Chlorocebus sabaeus IRF3 (Interferon regulatory factor 3)

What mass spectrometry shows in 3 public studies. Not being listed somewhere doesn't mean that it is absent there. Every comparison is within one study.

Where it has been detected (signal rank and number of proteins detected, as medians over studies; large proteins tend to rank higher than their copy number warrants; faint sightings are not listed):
  Vero E6 cells; rank 1600 of 4000 (1 study)
  COS-7 cells; rank 2600 of 7900 (1 study)
  Vero E6 cells (Chlorocebus sabaeus with Severe acute respiratory syndrome coronavirus 2); rank 2800 of 4400 (1 study)